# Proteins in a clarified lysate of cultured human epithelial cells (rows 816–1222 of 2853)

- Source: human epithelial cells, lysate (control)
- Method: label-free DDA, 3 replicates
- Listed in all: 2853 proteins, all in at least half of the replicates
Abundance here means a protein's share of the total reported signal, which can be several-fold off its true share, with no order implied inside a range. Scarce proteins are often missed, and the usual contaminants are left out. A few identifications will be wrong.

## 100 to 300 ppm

| symbol | name |
| --- | --- |
| A0A1W2PNV4 | Actin-related protein 2/3 complex subunit 1A |
| ABCF2 | ATP-binding cassette sub-family F member 2 |
| ABHD14B | Putative protein-lysine deacylase ABHD14B |
| ACAA2 | 3-ketoacyl-CoA thiolase, mitochondrial |
| ACAT1 | Acetyl-CoA acetyltransferase, mitochondrial |
| ACAT2 | Acetyl-CoA acetyltransferase, cytosolic |
| ACO1 | Cytoplasmic aconitate hydratase |
| ACO2 | Aconitate hydratase, mitochondrial |
| ACOT1/ACOT2 | Acyl-coenzyme A thioesterase 1 |
| ADAR | Double-stranded RNA-specific adenosine deaminase |
| ADK | Adenosine kinase |
| ADRM1 | Proteasomal ubiquitin receptor ADRM1 |
| AGAP3 | Arf-GAP with GTPase, ANK repeat and PH domain-containing protein 3 |
| AGPS | Alkyldihydroxyacetonephosphate synthase, peroxisomal |
| AKAP1 | A-kinase anchor protein 1, mitochondrial |
| AKR7A2 | Aflatoxin B1 aldehyde reductase member 2 |
| ANP32E | Acidic leucine-rich nuclear phosphoprotein 32 family member E |
| ANPEP | Aminopeptidase N |
| ANXA7 | Annexin A7 |
| AP1B1 | AP-1 complex subunit beta-1 |
| AP2A2 | AP-2 complex subunit alpha-2 |
| AP2B1 | AP-2 complex subunit beta |
| APEH | Acylamino-acid-releasing enzyme |
| ARF4 | ADP-ribosylation factor 4 |
| ARHGAP17 | Rho GTPase-activating protein 17 |
| ARL6IP5 | PRA1 family protein 3 |
| ARPC1B | Actin-related protein 2/3 complex subunit 1B |
| ATAD3A | ATPase family AAA domain-containing protein 3A |
| ATG3 | Ubiquitin-like-conjugating enzyme ATG3 |
| ATOX1 | Copper transport protein ATOX1 |
| ATP5F1C | ATP synthase F(1) complex subunit gamma, mitochondrial |
| ATP5PB | ATP synthase peripheral stalk subunit b, mitochondrial |
| ATP5PD | ATP synthase peripheral stalk subunit d, mitochondrial |
| ATP5PO | ATP synthase peripheral stalk subunit OSCP, mitochondrial |
| ATRAID | All-trans retinoic acid-induced differentiation factor |
| BLMH | Bleomycin hydrolase |
| BOLA2 | BolA-like protein 2 |
| BZW2 | eIF5-mimic protein 1 |
| CAPRIN1 | Caprin-1 |
| CAPZA1 | F-actin-capping protein subunit alpha-1 |
| CARS1 | Cysteine--tRNA ligase, cytoplasmic |
| CCDC124 | Coiled-coil domain-containing protein 124 |
| CD151 | CD151 antigen |
| CD276 | CD276 antigen |
| CD59 | CD59 glycoprotein |
| CDV3 | Protein CDV3 homolog |
| CHMP2A | Charged multivesicular body protein 2a |
| CHORDC1 | Cysteine and histidine-rich domain-containing protein 1 |
| CIAPIN1 | Anamorsin |
| CIRBP | Cold-inducible RNA-binding protein |
| CLIC2 | Chloride intracellular channel protein 2 |
| CLIP1 | CAP-Gly domain-containing linker protein 1 |
| CLIP2 | CAP-Gly domain-containing linker protein 2 |
| CLPP | ATP-dependent Clp protease proteolytic subunit, mitochondrial |
| CLTB | Clathrin light chain B |
| CMPK1 | UMP-CMP kinase |
| CNN2 | Calponin-2 |
| CNN3 | Calponin-3 |
| COASY | Bifunctional coenzyme A synthase |
| COPE | Coatomer subunit epsilon |
| COPS8 | COP9 signalosome complex subunit 8 |
| COX5A | Cytochrome c oxidase subunit 5A, mitochondrial |
| COX5B | Cytochrome c oxidase subunit 5B, mitochondrial |
| CPOX | Oxygen-dependent coproporphyrinogen-III oxidase, mitochondrial |
| CPT1A | Carnitine O-palmitoyltransferase 1, liver isoform |
| CRABP2 | Cellular retinoic acid-binding protein 2 |
| CRYBG1 | Beta/gamma crystallin domain-containing protein 1 |
| CSK | Tyrosine-protein kinase CSK |
| CSTF1 | Cleavage stimulation factor subunit 1 |
| CSTF2 | Cleavage stimulation factor subunit 2 |
| CTNNA1 | Catenin alpha-1 |
| CTSA | Lysosomal protective protein |
| CTSB | Cathepsin B |
| CUL3 | Cullin-3 |
| DAP | Death-associated protein 1 |
| DBNL | Drebrin-like protein |
| DCTN1 | Dynactin subunit 1 |
| DCTPP1 | dCTP pyrophosphatase 1 |
| DDX17 | Probable ATP-dependent RNA helicase DDX17 |
| DDX18 | ATP-dependent RNA helicase DDX18 |
| DDX39B | Spliceosome RNA helicase DDX39B |
| DDX6 | Probable ATP-dependent RNA helicase DDX6 |
| DECR1 | 2,4-dienoyl-CoA reductase [(3E)-enoyl-CoA-producing], mitochondrial |
| DHX30 | ATP-dependent RNA helicase DHX30 |
| DKC1 | H/ACA ribonucleoprotein complex subunit DKC1 |
| DNAJB1 | DnaJ homolog subfamily B member 1 |
| DNAJC13 | DnaJ homolog subfamily C member 13 |
| DNAJC7 | DnaJ homolog subfamily C member 7 |
| DNM1L | Dynamin-1-like protein |
| DNM2 | Dynamin-2 |
| DNMT1 | DNA (cytosine-5)-methyltransferase 1 |
| DOHH | Deoxyhypusine hydroxylase |
| DPM1 | Dolichol-phosphate mannosyltransferase subunit 1 |
| DPYSL2 | Dihydropyrimidinase-related protein 2 |
| DYNC1LI2 | Cytoplasmic dynein 1 light intermediate chain 2 |
| EDC4 | Enhancer of mRNA-decapping protein 4 |
| EDF1 | Endothelial differentiation-related factor 1 |
| EIF1AX/EIF1AY | Eukaryotic translation initiation factor 1A, X-chromosomal |
| EIF2B4 | Translation initiation factor eIF2B subunit delta |
| EIF3K | Eukaryotic translation initiation factor 3 subunit K |
| EIF3M | Eukaryotic translation initiation factor 3 subunit M |
| EIF4E | Eukaryotic translation initiation factor 4E |
| EIF5B | Eukaryotic translation initiation factor 5B |
| ELAC2 | Zinc phosphodiesterase ELAC protein 2 |
| ELOC | Elongin-C |
| ENOPH1 | Enolase-phosphatase E1 |
| ERC1 | ELKS/Rab6-interacting/CAST family member 1 |
| ETF1 | Eukaryotic peptide chain release factor subunit 1 |
| ETFB | Electron transfer flavoprotein subunit beta |
| F8W031 | DUF3456 domain-containing protein |
| FABP4 | Fatty acid-binding protein, adipocyte |
| FAF2 | FAS-associated factor 2 |
| FAM120A | Constitutive coactivator of PPAR-gamma-like protein 1 |
| FAM50A | Protein FAM50A |
| FARSA | Phenylalanine--tRNA ligase alpha subunit |
| FARSB | Phenylalanine--tRNA ligase beta subunit |
| FBL | rRNA 2'-O-methyltransferase fibrillarin |
| FDPS | Farnesyl pyrophosphate synthase |
| FEN1 | Flap endonuclease 1 |
| FHOD1 | FH1/FH2 domain-containing protein 1 |
| FIP1L1 | Pre-mRNA 3'-end-processing factor FIP1 |
| FLAD1 | FAD synthase |
| FLII | Protein flightless-1 homolog |
| FUBP3 | Far upstream element-binding protein 3 |
| FXR1 | RNA-binding protein FXR1 |
| GBE1 | 1,4-alpha-glucan-branching enzyme |
| GDI1 | Rab GDP dissociation inhibitor alpha |
| GEMIN5 | Gem-associated protein 5 |
| GFPT1 | Glutamine--fructose-6-phosphate aminotransferase [isomerizing] 1 |
| GLUD1/GLUD2 | Glutamate dehydrogenase 1, mitochondrial |
| GNA11/GNA14 | Guanine nucleotide-binding protein subunit alpha-11 |
| GNA13 | Guanine nucleotide-binding protein subunit alpha-13 |
| GNG12 | Guanine nucleotide-binding protein G(I)/G(S)/G(O) subunit gamma-12 |
| GPD2 | Glycerol-3-phosphate dehydrogenase, mitochondrial |
| GPHN | Gephyrin |
| GPKOW | G-patch domain and KOW motifs-containing protein |
| GPS1 | COP9 signalosome complex subunit 1 |
| GPX4 | Phospholipid hydroperoxide glutathione peroxidase GPX4 |
| GRPEL1 | GrpE protein homolog 1, mitochondrial |
| GSN | Gelsolin |
| GSS | Glutathione synthetase |
| GTF3C1 | General transcription factor 3C polypeptide 1 |
| GYS1 | Glycogen [starch] synthase, muscle |
| H2BC13/H2BC14/H2BC15/… | Histone H2B type 1-L |
| HADH | Hydroxyacyl-coenzyme A dehydrogenase, mitochondrial |
| HCFC1 | Host cell factor 1 |
| HDAC2 | Histone deacetylase 2 |
| HERC4 | Probable E3 ubiquitin-protein ligase HERC4 |
| HK2 | Hexokinase-2 |
| HMGB2 | High mobility group protein B2 |
| HMOX1 | Heme oxygenase 1 |
| HNRNPH3 | Heterogeneous nuclear ribonucleoprotein H3 |
| HPCAL1 | Hippocalcin-like protein 1 |
| HPDL | 4-hydroxyphenylpyruvate dioxygenase-like protein |
| HSDL2 | Hydroxysteroid dehydrogenase-like protein 2 |
| HSPA14 | Heat shock 70 kDa protein 14 |
| HSPH1 | Heat shock protein 105 kDa |
| HYOU1 | Hypoxia up-regulated protein 1 |
| IAH1 | Isoamyl acetate-hydrolyzing esterase 1 homolog |
| IDH1 | Isocitrate dehydrogenase [NADP] cytoplasmic |
| IDH2 | Isocitrate dehydrogenase [NADP], mitochondrial |
| IGF2BP3 | Insulin-like growth factor 2 mRNA-binding protein 3 |
| IL18 | Interleukin-18 |
| INTS3 | Integrator complex subunit 3 |
| ISG15 | Ubiquitin-like protein ISG15 |
| ITGA2 | Integrin alpha-2 |
| ITGB1 | Integrin beta-1 |
| JUP | Junction plakoglobin |
| KCTD12 | BTB/POZ domain-containing protein KCTD12 |
| KIF5B | Kinesin-1 heavy chain |
| KPNA6 | Importin subunit alpha-7 |
| KRI1 | Protein KRI1 homolog |
| LAMP1 | Lysosome-associated membrane glycoprotein 1 |
| LAP3 | Cytosol aminopeptidase |
| LARS1 | Leucine--tRNA ligase, cytoplasmic |
| LASP1 | LIM and SH3 domain protein 1 |
| LETM1 | Mitochondrial proton/calcium exchanger protein |
| LGALS3 | Galectin-3 |
| LIMA1 | LIM domain and actin-binding protein 1 |
| LMAN1 | Protein ERGIC-53 |
| LMAN2 | Vesicular integral-membrane protein VIP36 |
| LMNB1 | Lamin-B1 |
| LRRFIP1 | Leucine-rich repeat flightless-interacting protein 1 |
| LSM3 | U6 snRNA-associated Sm-like protein LSm3 |
| LSM8 | U6 snRNA-associated Sm-like protein LSm8 |
| LUC7L2 | Putative RNA-binding protein Luc7-like 2 |
| MAGOHB | Protein mago nashi homolog 2 |
| MANF | Mesencephalic astrocyte-derived neurotrophic factor |
| MAPK1 | Mitogen-activated protein kinase 1 |
| MARS1 | Methionine--tRNA ligase, cytoplasmic |
| MAT2A | S-adenosylmethionine synthase isoform type-2 |
| MAT2B | Methionine adenosyltransferase 2 subunit beta |
| MBNL1 | Muscleblind-like protein 1 |
| MCM6 | DNA replication licensing factor MCM6 |
| MCM7 | DNA replication licensing factor MCM7 |
| MCTS1/MCTS2 | Malignant T-cell-amplified sequence 1 |
| MEPCE | 7SK snRNA methylphosphate capping enzyme |
| METAP1 | Methionine aminopeptidase 1 |
| MGLL | Monoglyceride lipase |
| MLEC | Malectin |
| MMS19 | MMS19 nucleotide excision repair protein homolog |
| MPI | Mannose-6-phosphate isomerase |
| MPST | 3-mercaptopyruvate sulfurtransferase |
| MRM3 | rRNA methyltransferase 3, mitochondrial |
| MRPL24 | Large ribosomal subunit protein uL24m |
| MRPL3 | Large ribosomal subunit protein uL3m |
| MRPL39 | Large ribosomal subunit protein mL39 |
| MRPL4 | Large ribosomal subunit protein uL4m |
| MRPS28 | Small ribosomal subunit protein bS1m |
| MSH2 | DNA mismatch repair protein Msh2 |
| MTDH | Protein LYRIC |
| MYH10 | Myosin-10 |
| NAP1L4 | Nucleosome assembly protein 1-like 4 |
| NARS1 | Asparagine--tRNA ligase, cytoplasmic |
| NDUFA13 | NADH dehydrogenase [ubiquinone] 1 alpha subcomplex subunit 13 |
| NDUFA4 | Cytochrome c oxidase subunit NDUFA4 |
| NDUFA5 | NADH dehydrogenase [ubiquinone] 1 alpha subcomplex subunit 5 |
| NDUFS3 | NADH dehydrogenase [ubiquinone] iron-sulfur protein 3, mitochondrial |
| NDUFS8 | NADH dehydrogenase [ubiquinone] iron-sulfur protein 8, mitochondrial |
| NDUFV2 | NADH dehydrogenase [ubiquinone] flavoprotein 2, mitochondrial |
| NEDD8 | Ubiquitin-like protein NEDD8 |
| NES | Nestin |
| NFIC/NFIA | Nuclear factor 1 C-type |
| NHLRC2 | NHL repeat-containing protein 2 |
| NHP2 | H/ACA ribonucleoprotein complex subunit 2 |
| NIPSNAP2 | Protein NipSnap homolog 2 |
| NIT1 | Deaminated glutathione amidase |
| NMT1 | Glycylpeptide N-tetradecanoyltransferase 1 |
| NOL3 | Nucleolar protein 3 |
| NOL6 | Nucleolar protein 6 |
| NPC2 | NPC intracellular cholesterol transporter 2 |
| NPM3 | Nucleoplasmin-3 |
| NQO1 | NAD(P)H dehydrogenase [quinone] 1 |
| NSDHL | Sterol-4-alpha-carboxylate 3-dehydrogenase, decarboxylating |
| NT5C2 | Cytosolic purine 5'-nucleotidase |
| NT5E | 5'-nucleotidase |
| NUCB1 | Nucleobindin-1 |
| NUDCD3 | NudC domain-containing protein 3 |
| NUP50 | Nuclear pore complex protein Nup50 |
| NXN | Nucleoredoxin |
| OCIAD2 | OCIA domain-containing protein 2 |
| OGFOD1 | Prolyl 3-hydroxylase OGFOD1 |
| OPA1 | Dynamin-like GTPase OPA1, mitochondrial |
| OSTF1 | Osteoclast-stimulating factor 1 |
| OTUB1 | Ubiquitin thioesterase OTUB1 |
| OXCT1 | Succinyl-CoA:3-ketoacid coenzyme A transferase 1, mitochondrial |
| PABPN1 | Polyadenylate-binding protein 2 |
| PAFAH1B1 | Platelet-activating factor acetylhydrolase IB subunit beta |
| PAPSS2 | Bifunctional 3'-phosphoadenosine 5'-phosphosulfate synthase 2 |
| PBK | Lymphokine-activated killer T-cell-originated protein kinase |
| PC | Pyruvate carboxylase, mitochondrial |
| PCNP | PEST proteolytic signal-containing nuclear protein |
| PDAP1 | 28 kDa heat- and acid-stable phosphoprotein |
| PDCD2L | Programmed cell death protein 2-like |
| PDHA1 | Pyruvate dehydrogenase E1 component subunit alpha, somatic form, mitochondrial |
| PDLIM7 | PDZ and LIM domain protein 7 |
| PDXK | Pyridoxal kinase |
| PEA15 | Astrocytic phosphoprotein PEA-15 |
| PEG10 | Retrotransposon-derived protein PEG10 |
| PEPD | Xaa-Pro dipeptidase |
| PES1 | Pescadillo homolog |
| PFDN2 | Prefoldin subunit 2 |
| PFDN6 | Prefoldin subunit 6 |
| PFKL | ATP-dependent 6-phosphofructokinase, liver type |
| PGM1 | Phosphoglucomutase-1 |
| PGM2 | Phosphopentomutase |
| PGRMC2 | Membrane-associated progesterone receptor component 2 |
| PICALM | Phosphatidylinositol-binding clathrin assembly protein |
| PLRG1 | Pleiotropic regulator 1 |
| PMPCA | Mitochondrial-processing peptidase subunit alpha |
| PNPO | Pyridoxine-5'-phosphate oxidase |
| POFUT1 | GDP-fucose protein O-fucosyltransferase 1 |
| POLR2H | DNA-directed RNA polymerases I, II, and III subunit RPABC3 |
| PON2 | Serum paraoxonase/arylesterase 2 |
| PPM1A | Protein phosphatase 1A |
| PPME1 | Protein phosphatase methylesterase 1 |
| PPP1R10 | Serine/threonine-protein phosphatase 1 regulatory subunit 10 |
| PREP | Prolyl endopeptidase |
| PRKCA | Protein kinase C alpha type |
| PRMT1 | Protein arginine N-methyltransferase 1 |
| PRPS1 | Ribose-phosphate pyrophosphokinase 1 |
| PSMA1 | Proteasome subunit alpha type-1 |
| PSMA6 | Proteasome subunit alpha type-6 |
| PSMA7 | Proteasome subunit alpha type-7 |
| PSMB3 | Proteasome subunit beta type-3 |
| PSMC4 | 26S proteasome regulatory subunit 6B |
| PSMC5 | 26S proteasome regulatory subunit 8 |
| PSMD1 | 26S proteasome non-ATPase regulatory subunit 1 |
| PSMD3 | 26S proteasome non-ATPase regulatory subunit 3 |
| PSMD6 | 26S proteasome non-ATPase regulatory subunit 6 |
| PSMD7 | 26S proteasome non-ATPase regulatory subunit 7 |
| PSMD9 | 26S proteasome non-ATPase regulatory subunit 9 |
| PSMF1 | Proteasome inhibitor PI31 subunit |
| PTPA | Serine/threonine-protein phosphatase 2A activator |
| PTPN1 | Tyrosine-protein phosphatase non-receptor type 1 |
| PTPN23 | Tyrosine-protein phosphatase non-receptor type 23 |
| PTRH2 | Peptidyl-tRNA hydrolase 2, mitochondrial |
| PTRHD1 | Putative peptidyl-tRNA hydrolase PTRHD1 |
| PUM3 | Pumilio homolog 3 |
| PYCR2 | Pyrroline-5-carboxylate reductase 2 |
| RAB14 | Ras-related protein Rab-14 |
| RAB5C | Ras-related protein Rab-5C |
| RAB8A | Ras-related protein Rab-8A |
| RBM14 | RNA-binding protein 14 |
| RBM25 | RNA-binding protein 25 |
| RBM39 | RNA-binding protein 39 |
| RDX | Radixin |
| RFC4 | Replication factor C subunit 4 |
| RNF126 | E3 ubiquitin-protein ligase RNF126 |
| RPA1 | Replication protein A 70 kDa DNA-binding subunit |
| RPL9 | Large ribosomal subunit protein uL6 |
| RPS6KA3 | Ribosomal protein S6 kinase alpha-3 |
| RRBP1 | Ribosome-binding protein 1 |
| RRP12 | RRP12-like protein |
| RRP9 | U3 small nucleolar RNA-interacting protein 2 |
| S100A13 | Protein S100-A13 |
| SAR1A | Small COPII coat GTPase SAR1A |
| SBDS | Ribosome maturation protein SBDS |
| SCAMP3 | Secretory carrier-associated membrane protein 3 |
| SCO1 | Protein SCO1 homolog, mitochondrial |
| SCRN1 | Secernin-1 |
| SDHB | Succinate dehydrogenase [ubiquinone] iron-sulfur subunit, mitochondrial |
| SEC14L2 | SEC14-like protein 2 |
| SEC22B | Vesicle-trafficking protein SEC22b |
| SEC23B | Protein transport protein Sec23B |
| SEC24C | Protein transport protein Sec24C |
| SEC61B | Protein transport protein Sec61 subunit beta |
| SEPTIN11 | Septin-11 |
| SF3A2 | Splicing factor 3A subunit 2 |
| SGTA | Small glutamine-rich tetratricopeptide repeat-containing protein alpha |
| SH3KBP1 | SH3 domain-containing kinase-binding protein 1 |
| SHPK | Sedoheptulokinase |
| SLC1A5 | Neutral amino acid transporter B(0) |
| SLC25A3 | Solute carrier family 25 member 3 |
| SLC44A1 | Choline transporter-like protein 1 |
| SMC4 | Structural maintenance of chromosomes protein 4 |
| SNRPC | U1 small nuclear ribonucleoprotein C |
| SNRPN/SNRPB | Small nuclear ribonucleoprotein-associated protein N |
| SNX3 | Sorting nexin-3 |
| SNX5 | Sorting nexin-5 |
| SP140L | Nuclear body protein SP140-like protein |
| SPR | Sepiapterin reductase |
| SPRYD4 | SPRY domain-containing protein 4 |
| SPTLC1 | Serine palmitoyltransferase 1 |
| SQSTM1 | Sequestosome-1 |
| SRI | Sorcin |
| SRP54 | Signal recognition particle subunit SRP54 |
| SRP68 | Signal recognition particle subunit SRP68 |
| SRP72 | Signal recognition particle subunit SRP72 |
| SRPRA | Signal recognition particle receptor subunit alpha |
| SRPRB | Signal recognition particle receptor subunit beta |
| SRRM2 | Serine/arginine repetitive matrix protein 2 |
| SRRT | Serrate RNA effector molecule homolog |
| SRSF10 | Serine/arginine-rich splicing factor 10 |
| STAT1 | Signal transducer and activator of transcription 1-alpha/beta |
| STRAP | Serine-threonine kinase receptor-associated protein |
| STT3A | Dolichyl-diphosphooligosaccharide--protein glycosyltransferase subunit STT3A |
| STUB1 | E3 ubiquitin-protein ligase CHIP |
| SUPT16H | FACT complex subunit SPT16 |
| TALDO1 | Transaldolase |
| TARDBP | TAR DNA-binding protein 43 |
| TBCB | Tubulin-folding cofactor B |
| TBCE | Tubulin-specific chaperone E |
| TBL1XR1 | F-box-like/WD repeat-containing protein TBL1XR1 |
| TBL2 | Transducin beta-like protein 2 |
| THOP1 | Thimet oligopeptidase |
| THRAP3 | Thyroid hormone receptor-associated protein 3 |
| THUMPD3 | tRNA (guanine(6)-N(2))-methyltransferase THUMP3 |
| TIMM44 | Mitochondrial import inner membrane translocase subunit TIM44 |
| TJP1 | Tight junction protein 1 |
| TKFC | Triokinase/FMN cyclase |
| TM9SF3 | Transmembrane 9 superfamily member 3 |
| TMEM33 | Transmembrane protein 33 |
| TMX1 | Thioredoxin-related transmembrane protein 1 |
| TNC | Tenascin |
| TNPO3 | Transportin-3 |
| TOP1 | DNA topoisomerase 1 |
| TRA2B | Transformer-2 protein homolog beta |
| TRAP1 | Heat shock protein 75 kDa, mitochondrial |
| TRIO | Triple functional domain protein |
| TTC4 | Tetratricopeptide repeat protein 4 |
| TXN2 | Thioredoxin, mitochondrial |
| TXNL1 | Thioredoxin-like protein 1 |
| TYMS | Thymidylate synthase |
| UBA2 | SUMO-activating enzyme subunit 2 |
| UBA6 | Ubiquitin-like modifier-activating enzyme 6 |
| UBE2N | Ubiquitin-conjugating enzyme E2 N |
| UBR4 | E3 ubiquitin-protein ligase UBR4 |
| UFC1 | Ubiquitin-fold modifier-conjugating enzyme 1 |
| UMPS | Uridine 5'-monophosphate synthase |
| UPP1 | Uridine phosphorylase 1 |
| UROD | Uroporphyrinogen decarboxylase |
| USP10 | Ubiquitin carboxyl-terminal hydrolase 10 |
| USP7 | Ubiquitin carboxyl-terminal hydrolase 7 |
| VAMP8 | Vesicle-associated membrane protein 8 |
| VGF | Neurosecretory protein VGF |
| VPS16 | Vacuolar protein sorting-associated protein 16 homolog |
| VPS29 | Vacuolar protein sorting-associated protein 29 |
| WASL | Actin nucleation-promoting factor WASL |
| WBP11 | WW domain-binding protein 11 |
| WDR12 | Ribosome biogenesis protein WDR12 |
| WDR18 | WD repeat-containing protein 18 |
| WDR5 | WD repeat-containing protein 5 |
| XPO5 | Exportin-5 |
| XRN2 | 5'-3' exoribonuclease 2 |
| ZC3HAV1 | Zinc finger CCCH-type antiviral protein 1 |
| ZNRD2 | Protein ZNRD2 |